Title: RGD1564148 (M0R5D2_RAT Protein RGD1564148) in Rattus norvegicus [A0A8I5ZMN0]

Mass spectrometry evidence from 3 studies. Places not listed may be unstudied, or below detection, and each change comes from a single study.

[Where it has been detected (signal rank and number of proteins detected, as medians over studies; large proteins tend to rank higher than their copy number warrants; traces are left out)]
  R28 cells: #1200 of 4200 (1 study)
  oligodendrocyte precursor cells: #1300 of 3400 (1 study)
  cardiomyocytes: #3800 of 5500 (1 study)